## Cr1l Complement component receptor 1-like protein in Mus musculus

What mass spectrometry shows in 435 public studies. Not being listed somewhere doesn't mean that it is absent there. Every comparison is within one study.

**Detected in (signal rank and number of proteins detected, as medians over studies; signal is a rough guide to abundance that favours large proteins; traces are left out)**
* Paneth cells; no. 210 of 4600 (1 study)
* Paneth cells (Mus musculus with Salmonella enterica); no. 210 of 4600 (1 study)
* kidney glomerulus; no. 340 of 8800 (1 study)
* glomeruli; no. 660 of 9700 (1 study)
* mast cells; no. 560 of 6600 (1 study)
* thoracic aorta; no. 650 of 7900 (1 study)
* superior mesenteric artery; no. 380 of 2400 (1 study)
* aortic root; no. 520 of 2400 (1 study)
* liver sinusoidal endothelial cells; no. 960 of 6500 (1 study)
* activated B cells; no. 1100 of 7800 (2 studies, 520 to 1800)
* intestinal epithelial cells; no. 1200 of 7300 (1 study)
* aorta; no. 990 of 4400 (3 studies, 940 to 2000)
* liver-recruited macrophages; no. 1000 of 4600 (1 study)
* glomerular endothelial cells; no. 960 of 4000 (1 study)
* jejunum; no. 1300 of 7600 (2 studies, 1100 to 1500)
* adipose tissue; no. 1300 of 6500 (1 study)
* liver endothelial cells; no. 1000 of 4100 (1 study)
* brain endothelial cells; no. 1100 of 4300 (5 studies, 680 to 1500)
* cerebral microvessels; no. 780 of 2300 (1 study)
* intestine; no. 1300 of 6000 (4 studies, 1100 to 3100)
* peritoneal macrophages; no. 1400 of 6800 (1 study)
* lung; no. 1400 of 6000 (16 studies, middle half 1100 to 1900)
* dorsal root ganglion; no. 1600 of 7900 (3 studies, 1500 to 1700)
* cultured microglia; no. 1500 of 7000 (1 study)
* colon epithelium (Mus musculus with Citrobacter rodentium); no. 1400 of 6300 (1 study)
* podocytes; no. 1300 of 5500 (2 studies, 910 to 1800)
* macrophages; no. 1400 of 5500 (2 studies, 1200 to 1500)
* spinal cord macrophages; no. 1700 of 8400 (1 study)
* peritoneal mast cells; no. 1300 of 4700 (1 study)
* astrocytes; no. 1500 of 6200 (1 study)
* subcutaneous white adipose tissue; no. 1500 of 6100 (3 studies, 1000 to 2100)
* γδT17 cells; no. 1500 of 6100 (1 study)
* visceral adipose tissue; no. 1800 of 8700 (1 study)
* hepatoma cells; no. 1800 of 8600 (1 study)
* small intestine epithelium; no. 1400 of 4900 (1 study)
* paw skin; no. 1700 of 6900 (2 studies, 1600 to 1800)
* urine; no. 910 of 2000 (1 study)
* hepatocytes; no. 1700 of 6600 (3 studies, 510 to 1700)
* epididymal white adipose tissue; no. 1500 of 5500 (4 studies, 840 to 1900)
* colon epithelial cells; no. 1600 of 5800 (4 studies, 1400 to 2800)
* sciatic nerve; no. 1700 of 6400 (5 studies, 790 to 1900)
* back skin dermis; no. 920 of 1900 (1 study)
* bone marrow; no. 1800 of 6200 (3 studies, 1100 to 3100)
* right atrium; no. 1700 of 5500 (2 studies, 1100 to 2200)
* skeletal muscle; no. 1700 of 5600 (4 studies, 1600 to 3100)
* brown adipose tissue; no. 1600 of 4700 (8 studies, middle half 1100 to 1800)
* stomach; no. 2000 of 7700 (3 studies, 2000 to 3300)
* Neuro-2a cells; no. 1900 of 7200 (2 studies, 1800 to 2100)
* left atrium; no. 1700 of 5300 (2 studies, 1100 to 2300)
* peritoneal exudate cells; no. 1600 of 4700 (1 study)
* blood basophils; no. 1500 of 3700 (1 study)
* bone marrow pro/pre-B cells; no. 1600 of 4200 (1 study)
* pancreas; no. 2100 of 7400 (2 studies, 1800 to 2300)
* femur; no. 1900 of 6200 (1 study)
* bone marrow monocytes; no. 1600 of 4100 (1 study)
* left ventricle; no. 1700 of 4900 (4 studies, 1100 to 2200)
* cortex; no. 2000 of 6700 (1 study)
* thymus; no. 2200 of 7800 (3 studies, 1800 to 2800)
* natural killer cells; no. 1700 of 4600 (2 studies, 1300 to 2100)
* right ventricle; no. 1800 of 4900 (3 studies, 980 to 2200)
* Hepa 1-6 cells; no. 2200 of 7800 (1 study)
* subcutaneous adipose tissue; no. 2000 of 6200 (2 studies, 1700 to 2300)
* KP-1 cells; no. 1600 of 3600 (1 study)
* forebrain; no. 2300 of 7600 (1 study)
* circle of Willis; no. 1600 of 4000 (1 study)
* pelvis; no. 2000 of 6100 (1 study)
* prostate; no. 1500 of 3100 (2 studies, 1300 to 1600)
* CD4+ T cells; no. 2200 of 7100 (7 studies, 1100 to 3500)
* Hoxb8-derived macrophages; no. 1900 of 5100 (2 studies, 1600 to 2200)
* lineage-negative bone marrow cells; no. 1700 of 4000 (1 study)
* aortic arch; no. 1100 of 1700 (1 study)
* kidney; no. 1900 of 5200 (22 studies, middle half 1500 to 2300)
* heart; no. 1800 of 4600 (19 studies, middle half 1400 to 2300)
* glomerulus; no. 1900 of 5100 (4 studies, 410 to 3900)
* gastrocnemius muscle; no. 1800 of 4700 (2 studies, 820 to 2800)
* mesangial cells; no. 1600 of 3500 (1 study)
* ear dermis; no. 1200 of 2000 (1 study)
* splenic red pulp macrophages; no. 2200 of 6400 (1 study)
* forearm bone; no. 2200 of 6400 (1 study)
* lymph node T cells; no. 2300 of 7000 (1 study)
* bone marrow neutrophils; no. 1800 of 4100 (2 studies, 1100 to 2400)
* CD8+ T cells; no. 2300 of 6800 (10 studies, middle half 2100 to 3000)
* reticulocytes; no. 1200 of 2000 (1 study)
* colon; no. 2100 of 5700 (6 studies, 1800 to 2500)
* bone marrow-derived macrophages; no. 2200 of 6200 (8 studies, middle half 2000 to 2400)
* small intestine; no. 2200 of 6000 (2 studies, 870 to 3500)
* lung tumor; no. 2100 of 5500 (1 study)
* cerebellum; no. 2300 of 6500 (2 studies, 1900 to 2600)
* ovary; no. 2400 of 6900 (2 studies, 1900 to 2800)
* skin fibroblasts; no. 2100 of 5400 (1 study)
* spleen; no. 2400 of 7000 (10 studies, middle half 2200 to 2800)
* pericytes; no. 2000 of 5000 (1 study)
* kidney tubules; no. 2200 of 6100 (2 studies, 2200 to 2300)
* B cells; no. 2300 of 6000 (3 studies, 1900 to 2600)
* T-cell blasts; no. 1900 of 4100 (1 study)
* peripheral nerve; no. 1600 of 2900 (1 study)
* naive CD8+ T cells; no. 2000 of 4700 (2 studies, 1900 to 2100)
* Th2 cells; no. 2500 of 7200 (2 studies, 1900 to 3100)
* KPK cells; no. 1800 of 3700 (1 study)
* calvarial osteoblasts; no. 2100 of 4800 (1 study)
* AML12 cells; no. 2300 of 5800 (2 studies, 2100 to 2500)
* gonadal adipose tissue; no. 2400 of 6400 (1 study)
* blood myeloid cells; no. 2300 of 6000 (1 study)
* liver; no. 2200 of 5300 (57 studies, middle half 1900 to 2900)
* J774A.1 cells; no. 2300 of 5900 (1 study)
* IMG microglial cells; no. 2700 of 7700 (2 studies, 1800 to 3600)
* heart left ventricle; no. 2200 of 5000 (3 studies, 2000 to 2600)
* pulmonary artery smooth muscle cells; no. 1500 of 2200 (1 study)
* Hoxb8-derived neutrophils; no. 2000 of 3900 (1 study)
* preosteoclasts; no. 2400 of 5600 (1 study)
* fibroblasts; no. 2500 of 6400 (2 studies, 2200 to 2800)
* soleus muscle; no. 2200 of 4800 (5 studies, 560 to 3400)
* gastric epithelial cells; no. 2100 of 4400 (1 study)
* pancreatic cancer cells; no. 2700 of 7100 (1 study)
* nucleus pulposus; no. 2100 of 4300 (1 study)
* calvaria; no. 2200 of 4600 (1 study)
* blood progenitor cells; no. 2900 of 8300 (1 study)
* cytotoxic T cells; no. 2600 of 6600 (5 studies, 1900 to 3000)
* MH22a cells; no. 2600 of 6300 (1 study)
* B16 cells; no. 2400 of 5600 (1 study)
* cardiac outflow tract; no. 2600 of 6200 (1 study)
* ML-1 cells; no. 2700 of 7000 (1 study)
* AML cells; no. 2500 of 5600 (1 study)
* spleen B cells; no. 2500 of 5900 (2 studies, 2400 to 2700)
* T cells; no. 2600 of 6100 (3 studies, 2200 to 3600)
* cardiomyocytes; no. 2500 of 5800 (2 studies, 1400 to 3700)
* submandibular gland; no. 2100 of 3900 (1 study)
* embryonic fibroblasts; no. 2800 of 6700 (15 studies, middle half 2600 to 3800)
* pancreatic islets; no. 2900 of 7200 (4 studies, 1700 to 4500)
* RAW264.7 cells; no. 2600 of 5500 (2 studies, 2100 to 3000)
* NIH-3T3 cells; no. 2700 of 5800 (4 studies, 1900 to 4300)
* embryo; no. 2600 of 5400 (2 studies, 2200 to 3000)
* bEnd.3 cells; no. 2600 of 5300 (2 studies, 1700 to 3500)
* microglia; no. 2800 of 6300 (7 studies, 1400 to 3400)
* sperm; no. 2300 of 4200 (3 studies, 1500 to 3000)
* naive CD4+ T cells; no. 2000 of 3100 (1 study)
* lung fibroblasts; no. 3000 of 7100 (1 study)
* spinal cord stem cell cultures; no. 3200 of 7700 (1 study)
* prefrontal cortex; no. 2800 of 5600 (4 studies, 1900 to 4000)
* marginal zone B cells; no. 2600 of 4900 (1 study)
* splenic marginal zone B cells; no. 2600 of 4900 (1 study)
* hypothalamus; no. 3000 of 6200 (4 studies, 2000 to 4000)
* sublingual gland; no. 2400 of 3900 (1 study)
* diaphragm; no. 3000 of 6100 (1 study)
* full-grown oocytes; no. 2200 of 3400 (1 study)
* C2C12 cells; no. 3000 of 6100 (2 studies, 2900 to 3000)
* testis; no. 3500 of 8400 (3 studies, 2000 to 5400)
* large intestine; no. 3300 of 7300 (1 study)
* bone marrow inflammatory monocytes; no. 3200 of 6700 (1 study)
* immortalized bone marrow-derived macrophages; no. 3000 of 5700 (2 studies, 2500 to 3500)
* Hoxb8 progenitor cells; no. 2700 of 4800 (1 study)
* N9 microglia; no. 3200 of 6300 (1 study)
* striatum; no. 3300 of 6700 (4 studies, 2900 to 3400)
* cerebral cortex; no. 3200 of 6600 (7 studies, 1500 to 4700)
* cortical astrocytes; no. 3200 of 6500 (1 study)
* ileum; no. 3200 of 6100 (1 study)
* hippocampus; no. 3000 of 5300 (13 studies, middle half 2400 to 3100)
* LLC cells; no. 3000 of 5500 (1 study)
* Ba/F3 cells; no. 3000 of 5300 (2 studies, 2600 to 3400)
* distal colon; no. 3200 of 6000 (1 study)
* brain; no. 3400 of 6600 (22 studies, middle half 2800 to 3900)
* corpus callosum; no. 2800 of 4500 (1 study)
* lung adenocarcinoma cells; no. 3100 of 5500 (1 study)
* cecum; no. 2700 of 4200 (1 study)
* tenocytes; no. 3300 of 6200 (1 study)
* intestinal organoids; no. 2900 of 4600 (3 studies, 1800 to 3000)
* oocytes; no. 2700 of 3900 (3 studies, 1600 to 3700)
* primary myoblasts; no. 3300 of 6000 (1 study)
* activated splenocytes; no. 3100 of 5000 (1 study)
* mammary xenograft tumor (Homo sapiens with Mus musculus); no. 4000 of 8100 (1 study)
* muscle stem cells; no. 3400 of 5900 (2 studies, 2800 to 3900)
* hippocampal neurons; no. 4000 of 8000 (1 study)
* preMegE bone marrow progenitors; no. 2900 of 4200 (1 study)
* MII oocytes; no. 3300 of 5200 (2 studies, 3100 to 3400)
* proximal colon; no. 3500 of 5900 (1 study)
* BV-2 cells; no. 4100 of 8100 (1 study)
* MEF cells; no. 3400 of 5100 (1 study)
* hematopoietic progenitor cells; no. 3900 of 6600 (1 study)
* cancer-associated fibroblasts; no. 3600 of 5500 (1 study)
* MutuDC cells; no. 3900 of 6400 (1 study)
* primary neurons; no. 4800 of 9200 (1 study)
* head; no. 3800 of 5800 (1 study)
* thalamus; no. 4700 of 8800 (1 study)
* somites; no. 4400 of 7500 (1 study)
* nucleus accumbens; no. 3700 of 5400 (1 study)
* anterior presomitic mesoderm; no. 4500 of 7500 (1 study)
* MIN6 cells; no. 4800 of 8300 (1 study)
* NSC-34 cells; no. 4300 of 6300 (1 study)
* posterior presomitic mesoderm; no. 4700 of 7400 (1 study)
* embryonic stem cells; no. 4700 of 7200 (3 studies, 4700 to 5200)
* B16-F10 cells; no. 5000 of 7400 (1 study)

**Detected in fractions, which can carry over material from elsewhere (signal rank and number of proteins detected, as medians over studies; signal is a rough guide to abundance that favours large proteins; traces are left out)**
* M1 myeloid leukemia cells, cell surface; no. 28 of 800 (1 study)
* induced regulatory T cells, cell surface; no. 74 of 2400 (1 study)
* T-cell blasts, T-cell immunological synaptosomes; no. 110 of 3300 (1 study)
* T-cell blasts, exosomes; no. 110 of 3100 (1 study)
* embryonic fibroblasts, cell surface; no. 72 of 570 (1 study)
* T cells, extracellular vesicles; no. 100 of 620 (1 study)
* cytotoxic T cells, extracellular vesicles; no. 170 of 1500 (1 study)
* pancreatic cancer cells, cell surface; no. 110 of 590 (1 study)
* dermal microvascular endothelial cells, extracellular vesicles; no. 330 of 3300 (1 study)
* embryonic stem cells, cell surface; no. 200 of 1000 (1 study)
* bone marrow-derived macrophages, phagosomes; no. 310 of 2100 (1 study)
* adipocytes, extracellular vesicles; no. 290 of 1800 (1 study)
* splenic dendritic cells, plasma membrane; no. 280 of 1400 (1 study)
* small intestinal epithelial cells, membranes; no. 720 of 6400 (1 study)
* E0771 LM2 cells, plasma membrane; no. 520 of 3300 (1 study)
* brain endothelial cells, extracellular vesicles; no. 720 of 4900 (1 study)
* dental epithelium, nucleus; no. 480 of 2000 (1 study)
* B16-F1 cells, extracellular vesicles; no. 430 of 1500 (1 study)
* lung, integral membranes; no. 550 of 2200 (1 study)
* spleen, integral membranes; no. 570 of 2200 (1 study)
* heart, mitochondria; no. 540 of 2000 (1 study)
* bone marrow, membranes; no. 1100 of 8500 (1 study)
* MH-S cells, extracellular vesicles; no. 850 of 4300 (1 study)
* lung, nuclear extract; no. 1200 of 7400 (1 study)
* lung, extracellular vesicles; no. 760 of 2600 (1 study)
* gonadal white adipocytes, culture medium; no. 1400 of 6900 (1 study)
* kidney, nuclear extract; no. 1700 of 7200 (1 study)

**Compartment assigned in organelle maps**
* plasma membrane; liver, E14TG2a cells

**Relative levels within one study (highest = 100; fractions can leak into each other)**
* glomerular endothelial cells 100, podocytes 98, mesangial cells 36
* kidney 100, liver 93, brain 52
* lung 100, kidney 71, thymus 26, spleen 26
* cultured microglia 100, microglia 20, BV-2 cells 12
* lung 100, subcutaneous white adipose tissue 81, gonadal adipose tissue 67, spleen 57, down to liver 28
* sciatic nerve 100, dorsal root ganglion 41, paw skin 38, dorsal spinal cord 32
* fractions of 4T1 cells: motile vesicles 100, large extracellular vesicles 50, small extracellular vesicles 46, 2800 g pellet 45, down to blebbisomes 29

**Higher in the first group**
* primary B cells from mouse lymph nodes, activated in culture; rapamycin vs no rapamycin, both with anti-IgM + anti-CD40 + IL-4: 1.6-fold (n=3)
* B cells purified from lymph nodes of adult C57BL/6 mice; anti-CD40 (40 h) vs naive: 1.6-fold (n=3)
* mouse EPP2 pancreatic cancer cells with doxycycline-induced Cas9; Elp3 knockout vs control, both DMSO: 1.7-fold (n=5)
* mouse EPP2 pancreatic cancer cells with doxycycline-induced Cas9; Ctu1 knockout vs control, both with 50 nM rapamycin: 1.6-fold (n=5)
* mouse EPP2 pancreatic cancer cells with doxycycline-induced Cas9; Elp3 knockout vs control, both with 50 nM rapamycin: 1.5-fold (n=5)
* hearts of 26-day-old Bud23 fl/fl mice; Bud23 knockout (Mck-Cre) vs Cre-negative littermate control: quantified only in Bud23 knockout (n=3)
* hippocampus of mice; Nrf2 knockout vs wild type: 2.9-fold (n=6)
* neutrophils differentiated from mouse Hoxb8 cells for 4 days vs mouse Hoxb8 cell-derived progenitors, before differentiation; day 4 neutrophils vs day 0 progenitors, control cells: 1.8-fold (n=3)
* immortalized mouse macrophages (wild type); LPS (6 h) vs untreated: 2.5-fold (n=3)
* inguinal white adipose tissue of adult male C57BL/6J mice; high-fat diet-induced obesity vs chow-fed control: 1.6-fold (n=5)
* kidney of adult mice; unilateral ureteral obstruction vs sham operation: 1.9-fold (n=5)
* Slc33a1 knockout KPK mouse lung cancer cells; Slc33a1 knockout with empty vector vs Slc33a1 cDNA add-back: 1.3-fold (n=3)
* cultured primary mouse mast cells; IL-4 vs untreated: 1.6-fold (n=4)
* cultured primary mouse mast cells; IgE and IL-4 vs untreated: 1.5-fold (n=4)
* cultured primary mouse mast cells; IL-4 and IL-33 vs untreated: 1.7-fold (n=4)
* matrix vesicles isolated from extracellular matrix of MC3T3-E1 mouse osteoblast cultures; day 21 vs day 7 of osteogenic differentiation: 1.4-fold (n=3)
* mouse embryonic fibroblast (MEF) cells; osmotic stress (sucrose 450 mosm/L, 24 h) vs control medium, both Bpgm knockdown: 1.6-fold (n=5)
* testis of six-week-old male C57 mice; NHWD870 (4 mg/kg, 3 weeks) vs untreated: 1.3-fold (n=3)

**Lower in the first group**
* adipocyte-derived extracellular vesicles from epididymal white adipose tissue of male C57BL/6J mice, isolated by ultracentrifugation; obese vs lean mice, ultracentrifugation-isolated AdEVs: 1.5-fold (n=4)
* splenic CD23+ B cells from mice, purified and stimulated in vitro; TLR9 ligand added vs none, in wild-type B cells stimulated with anti-IgM and anti-CD40: 1.4-fold (n=4)
* splenic CD23+ B cells from mice, purified and stimulated in vitro; TLR9 ligand added vs none, in Rock1 knockout B cells stimulated with anti-IgM and anti-CD40: 1.4-fold (n=4)
* medium conditioned for 24 h by gonadal white adipose tissue adipocytes from high-fat-diet-fed mice; medium from Atg7 knockout adipocytes vs medium from wild type adipocytes, both on high-fat diet: 2.1-fold (n=4)
* immortalized bone-marrow-derived macrophages from mice; Pam3CSK4 priming then transfected lipid IVa vs untreated: quantified only in Untreated (n=3)
* extracellular vesicles from J774 mouse macrophage cultures; Coxiella burnetii infection vs uninfected: 2.2-fold
* superior mesenteric artery of 14-week-old mice; smooth muscle-specific LRP1 knockout vs wild type: 1.8-fold (n=4)

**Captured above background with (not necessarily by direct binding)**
* streptavidin pull-downs of biotinylated proteins from cortex of adult mice with astrocyte-specific AAV expression; astrocyte TurboID pull-down vs tdTomato control pull-down, both PBS-injected: 12-fold (n=3)
* streptavidin pull-downs of biotinylated proteins from cortex of adult mice with astrocyte-specific AAV expression; astrocyte TurboID pull-down vs tdTomato control pull-down, both LPS-injected: 14-fold (n=3)
* streptavidin pull-downs of biotinylated proteins from isolated cortical blood vessels of adult mice with astrocyte-specific AAV expression; astrocyte TurboID endfoot pull-down vs tdTomato control pull-down, both PBS-injected: quantified only in TurboID PBS (n=3)
* streptavidin pull-downs of V5-FZD4-BioID from mouse bEnd.3 brain endothelial cells vs streptavidin pull-downs of GFP-BioID from mouse bEnd.3 brain endothelial cells; FZD4-BioID pull-down vs GFP-BioID pull-down: 7.5-fold (n=2)
* streptavidin pull-downs of biotin-tagged proteins from OT-1 CD8+ T cells on DNA tension probe surfaces presenting pMHC N4; lock-HRP conjugate vs unlinked lock and HRP mixture, on pMHC N4 probes: 4.3-fold (n=3)
* biotin-labeled proteins enriched from mouse cerebellum after in vivo photo-proximity labeling with GRID2 nanobody Nb381-DBF and labeling reagent 3 (Hyd-PEG4-dBt); light irradiation (100 mA) vs no light: 4.1-fold (n=2)
* biotin-labeled proteins enriched from mouse cerebellum after in vivo photo-proximity labeling with GRID2 nanobody Nb381-DBF and labeling reagent 3 (Hyd-PEG4-dBt); light irradiation (50 mA) vs no light: 2.4-fold (n=2)

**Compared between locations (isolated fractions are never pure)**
* extracellular vesicles from mouse 4T1 breast cancer cells; MoVes vs small EVs: 2.4-fold higher (n=3)
* extracellular vesicles from mouse 4T1 breast cancer cells; MoVes vs large EVs: 1.7-fold higher (n=3)
* Mus musculus; brain capillary fraction vs whole brain lysate: 4.3-fold higher (n=4)
* Mus musculus; isolated brain endothelial cells vs full brain tissue: 5.7-fold higher (n=4)
* Mus musculus; kidney vs brain: 1.9-fold higher (n=2)
* Mus musculus; kidney vs brain: 1.4-fold higher (n=2)
* Mus musculus nuclear extract; kidney vs liver, ZT4: 2-fold higher (n=3)
* Mus musculus nuclear extract; kidney vs liver, ZT7: 1.6-fold higher (n=3)
* Mus musculus; liver vs brain: 1.8-fold higher (n=2)
* Mus musculus; liver vs brain: 1.4-fold higher (n=2)
* Mus musculus nuclear extract; lung vs liver, ZT7: 3.7-fold higher (n=3)
* Mus musculus nuclear extract; lung vs liver, ZT10: 2.6-fold higher (n=3)
* Mus musculus; mesangial cells vs endothelial cells: 2.5-fold lower (n=5)
* Mus musculus; sorted mast cells vs total peritoneal exudate cells: 1.9-fold higher (n=6)
* Mus musculus T-cell blasts; TIS vs parental cell lysate: 110-fold higher (n=3)
* Mus musculus T-cell blasts; exosomes vs parental cell lysate: 140-fold higher (n=3)
* Mus musculus T-cell blasts; TIS vs parental cell lysate: 93-fold higher (n=3)
* Mus musculus T-cell blasts; exosomes vs parental cell lysate: 39-fold higher (n=3)

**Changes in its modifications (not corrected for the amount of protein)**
* S464 phosphorylation (Q64735): ULK1/ULK2 double knockout mouse embryonic fibroblasts; HBSS starvation (1 h) vs fed DMEM, in ULK1-re-expressing cells: 1.6-fold higher (n=5)
* S464 phosphorylation (Q64735): ULK1/ULK2 double knockout mouse embryonic fibroblasts; human ULK1 re-expression vs vector control, both starved in HBSS: 8.6-fold higher (n=5)
* S477 phosphorylation (Q64735): mouse Ba/F3 pro-B cells expressing JAK2; EPO vs untreated, wild-type JAK2: 1.9-fold lower (n=4)
* S477 phosphorylation (Q64735): mouse Ba/F3 pro-B cells expressing JAK2; ruxolitinib and EPO vs EPO alone, wild-type JAK2: 2.3-fold higher (n=4)
* S477 phosphorylation (Q64735): mouse Ba/F3 cells expressing FLT3-ITD with the insertion in the juxtamembrane domain; quizartinib (24 h) vs untreated: 1.9-fold higher (n=4)
* S477 phosphorylation (Q64735): quiescent primary lung fibroblasts from mice, grown to confluence in culture; 32 °C vs 37 °C, both in 350 mOsm/l medium: 1.3-fold higher (n=2)
* S477 phosphorylation (Q64735): mouse NMuMG mammary epithelial cells stably expressing the indicated construct; Fgfr2 lacking exon 18 overexpression vs GFP: 1.9-fold lower (n=4)
* S477 phosphorylation (Q64735): mouse NMuMG mammary epithelial cells stably expressing the indicated construct; Fgfr2 lacking exon 18 vs full-length Fgfr2: 1.6-fold lower (n=4)
* Y177 phosphotyrosine (Q64735): mouse NMuMG mammary epithelial cells stably expressing the indicated construct; Fgfr2 lacking exon 18 vs full-length Fgfr2: 1.8-fold lower (n=3)
* Y441 phosphotyrosine (Q64735): mouse NMuMG mammary epithelial cells stably expressing the indicated construct; Fgfr2 lacking exon 18 vs full-length Fgfr2: 3.9-fold higher (n=3)